## Guanine nucleotide-binding protein G(t) subunit alpha-1 (Gnat1) in Mus musculus

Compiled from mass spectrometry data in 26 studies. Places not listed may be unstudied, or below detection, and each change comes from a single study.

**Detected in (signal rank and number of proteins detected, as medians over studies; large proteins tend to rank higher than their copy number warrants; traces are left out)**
* retina	#15 of 3000 (16 studies, middle half 10 to 38)
* rod photoreceptors	#10 of 1100 (1 study)
* neural retina	#24 of 6200 (2 studies, 20 to 29)
* cone photoreceptors	#170 of 1100 (1 study)
* cortical GFP-negative cells	#1600 of 3200 (1 study)
* NIH-3T3 cells	#3100 of 6200 (2 studies, 2600 to 3600)
* thoracic aorta	#4100 of 7900 (1 study)

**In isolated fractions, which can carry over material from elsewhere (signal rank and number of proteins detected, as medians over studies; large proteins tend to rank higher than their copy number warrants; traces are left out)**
* retina photoreceptor segments, photoreceptor segments	#5 of 3000 (1 study)
* retina, membranes	#17 of 2600 (2 studies, 9 to 25)
* retina outer nuclear layer, outer nuclear layer	#58 of 3200 (1 study)

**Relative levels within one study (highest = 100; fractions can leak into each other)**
* rod photoreceptors 100, retina 94, cone photoreceptors 20

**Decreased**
* AdipoR1 knockout vs wild type — neural retina of mice — 3.3× (n=6)
* Rho P23H/WT retinitis pigmentosa model vs wild type — retinas of adult C57BL/6J mice — 2.6× (n=8)
* rd10 retinal degeneration vs wild type, both dark-reared — retina of dark-reared C57BL/6J mice at about postnatal day 37 — 2.8× (n=4)
* rd10 retinal degeneration vs wild type — retinas of young adult C57BL/6J mice raised in the dark until P28 then in cyclic light — 15× (n=6)
* Oat knockout vs heterozygous — retina of Oat mutant mouse line — 4.9× (n=4)
* Mov10l1 conditional knockout vs littermate control — testes of adult mice — 2.2× (n=5)

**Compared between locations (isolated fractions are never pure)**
* outer nuclear layer vs photoreceptor segments, in control mice — Mus musculus — 10× lower (n=6)